== NUAK1 (NUAK family SNF1-like kinase 1), Homo sapiens ==

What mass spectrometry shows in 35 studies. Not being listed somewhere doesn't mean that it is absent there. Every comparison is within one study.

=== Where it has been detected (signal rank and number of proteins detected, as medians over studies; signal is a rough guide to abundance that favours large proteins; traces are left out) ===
- prefrontal cortex [#2500 of 8500 (1 study)]
- temporal cortex [#2400 of 4800 (2 studies, 2000 to 2800)]
- white matter [#3500 of 6900 (1 study)]
- cerebral cortex [#3600 of 5600 (1 study)]
- perirhinal cortex [#3400 of 4900 (1 study)]
- U2OS cells [#5100 of 7700 (2 studies, 4600 to 5500)]
- kidney tubular epithelial cells [#5700 of 9200 (1 study)]
- LM2 cells [#5100 of 7400 (1 study)]
- LS180 cells [#7500 of 11000 (1 study)]

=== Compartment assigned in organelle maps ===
- nucleus [NCI-H1975 cells]

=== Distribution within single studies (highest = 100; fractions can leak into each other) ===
- CAL-51 cells 100, HCC1143 cells 68, MDA-MB-157 cells 59, BT-20 cells 54, down to T47D cells 31

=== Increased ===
- human HFFF-TERT fibroblasts | MG132 (from 2 h after infection) vs no MG132, in vaccinia virus infection at 12 h | 1.7x (n=3)
- H9 human embryonic stem cells differentiating into induced neurons by NGN2 induction | day 1 vs day 0 of neuronal differentiation | 1.7x (n=2)
- H9 human embryonic stem cells differentiating into induced neurons by NGN2 induction | day 4 vs day 0 of neuronal differentiation | 2.4x (n=2)
- H9 human embryonic stem cells differentiating into induced neurons by NGN2 induction | day 6 vs day 0 of neuronal differentiation | 2.4x (n=2)
- H9 human embryonic stem cells differentiating into induced neurons by NGN2 induction | day 8 vs day 0 of neuronal differentiation | 1.4x (n=2); this study has 2 more such comparisons
- human induced pluripotent stem cells differentiated into keratinocytes in culture | passage 0 vs day 17 of differentiation | quantified only in Passage 0 (n=5)
- human KOLF2.1J iPSCs differentiated into neurons in culture | day 7 of neuronal differentiation vs undifferentiated iPSCs | 2.1x (n=5)
- human KOLF2.1J iPSCs differentiated into neurons in culture | day 10 of neuronal differentiation vs undifferentiated iPSCs | 2.7x (n=5)
- human KOLF2.1J iPSCs differentiated into neurons in culture | day 14 of neuronal differentiation vs undifferentiated iPSCs | 1.9x (n=5)
- human KOLF2.1J iPSCs differentiated into neurons in culture | day 21 of neuronal differentiation vs undifferentiated iPSCs | 2.5x (n=5)
- human KOLF2.1J iPSCs differentiated into neurons in culture | day 28 of neuronal differentiation vs undifferentiated iPSCs | 2x (n=5)
- immortalized human KM155C25 skeletal muscle satellite cells | differentiation day 2 (48 h) vs proliferating myoblasts (day -1) | 1.9x (n=3)
- immortalized human KM155C25 skeletal muscle satellite cells | differentiation day 3 (72 h) vs proliferating myoblasts (day -1) | 2.2x (n=3)
- immortalized human KM155C25 skeletal muscle satellite cells | differentiation day 4 (96 h) vs proliferating myoblasts (day -1) | 2.3x (n=3)
- early-stage non-small cell lung cancer tumours | large cell neuroendocrine carcinoma vs adenocarcinoma | 1.6x (n=10)
- human LX2 hepatic stellate cells | TGFb vs serum-free medium alone | 5.7x (n=3)
- human NCI-H1944 lung adenocarcinoma cells | IFN-γ (48 h) vs no IFN-γ, both with negative control siRNA | 1.7x (n=3)

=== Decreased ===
- cultured human cells (FamC set) | Torin plus ATR inhibitor vs Torin alone | 1.5x (n=4)
- human fibroblast cells | Sendai virus (8 h) vs uninfected | 1.4x (n=2)
- human HEK cells with inducible His-tagged SPG7 | doxycycline-induced SPG7 E409Q vs uninduced (DMSO) | 1.7x (n=5)
- human LX2 hepatic stellate cells | A-83-01 vs no inhibitor, both with TGFb | 3.6x (n=3)
- human LX2 hepatic stellate cells | 25% cell-free amniotic fluid vs none, both with TGFb | 2.5x (n=3)
- human MDA-MB-231 breast cancer cells | palbociclib (7 days) vs DMSO, serum-free medium for the last 24 h | 1.3x (n=3)
- human MDA-MB-231 breast cancer cells | WEHI-092 (6 h) vs DMSO | 1.6x (n=5)
- human MM.1S multiple myeloma cells | pomalidomide (24 h) vs DMSO | 1.5x (n=2)
- human MM.1S multiple myeloma cells | YKL-06-102 (24 h) vs DMSO | 1.3x (n=2)
- human MM.1S multiple myeloma cells | E14 (1 µM, 18 h) vs DMSO | 6.2x (n=4)
- human NCI-H1944 lung adenocarcinoma cells | IFN-γ (24 h) vs no IFN-γ, both with PTP4A1 siRNA | 1.8x (n=3)
- human NCI-H1944 lung adenocarcinoma cells | IFN-γ (48 h) vs no IFN-γ, both with PTP4A1 siRNA | 1.4x (n=3)
- in vitro differentiated human SGBS adipocytes | rosiglitazone vs DMSO (8 days) | 2.7x (n=3)
- in vitro differentiated human SGBS adipocytes | 10 µM TBBPA vs DMSO (8 days) | 4.5x (n=4)
- in vitro differentiated human SGBS adipocytes | 10 µM TBBPS vs DMSO (8 days) | 2.6x (n=4)
- in vitro differentiated human SGBS adipocytes | 10 µM TCBPA vs DMSO (8 days) | 4.1x (n=4)
- in vitro differentiated human SGBS adipocytes | 10 µM TCBPS vs DMSO (8 days) | 2.2x (n=4)
- human SH-SY5Y neuroblastoma cells | differentiation for 10 days vs undifferentiated, wild type | quantified only in WT undifferentiated (n=3)
- human U2OS cells | EL133 vs DMSO | 1.6x (n=4)

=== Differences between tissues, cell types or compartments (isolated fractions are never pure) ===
- human neural stem cells | nucleus vs cytosol | 3.4x lower (n=4)

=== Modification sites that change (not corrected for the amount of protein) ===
- S22 phosphorylation (O60285): differentiated human SGBS adipocytes at day 12 vs human SGBS preadipocytes | differentiated adipocytes (solvent) vs preadipocytes | 10x lower (n=4)
- S388 phosphorylation (O60285): human DLD-1 cells | 10% serum (10 min) vs untreated | 18x lower (n=4)
- S455 phosphorylation (O60285): human HaCaT cells | 10% serum (10 min) vs untreated | 3.2x higher (n=4)
- S455 phosphorylation (O60285): human OVCAR-8 ovarian cancer cells | brigatinib (2.5 µM, 24 h) vs untreated | 1.7x higher (n=3)
- S455 phosphorylation (O60285): human RPE-1 retinal pigment epithelial cells | kinase-dead DYRK1A(K188R)-SFB vs wild-type DYRK1A-SFB overexpression | 1.9x lower (n=4)
- S455 phosphorylation (O60285): human pluripotent stem cells differentiating into cerebral organoids | 4 days vs 0 min of differentiation | 4.3x higher (n=4)
- S455 phosphorylation (O60285): human pluripotent stem cells differentiating into cerebral organoids | 8 days vs 0 min of differentiation | 4.5x higher (n=4)
- S480 phosphorylation (O60285): differentiated human SGBS adipocytes at day 12 vs human SGBS preadipocytes | differentiated adipocytes (solvent) vs preadipocytes | 2x lower (n=4)
- S603 phosphorylation (O60285): human DLD-1 cells | 10% serum (10 min) vs untreated | 4.2x lower (n=4)
- S603 phosphorylation (O60285): human OVCAR-8 ovarian cancer cells | brigatinib (2.5 µM, 1 h) vs untreated | 1.7x lower (n=3)
- S603 phosphorylation (O60285): human OVCAR-8 ovarian cancer cells | brigatinib (2.5 µM, 24 h) vs untreated | 1.5x lower (n=3)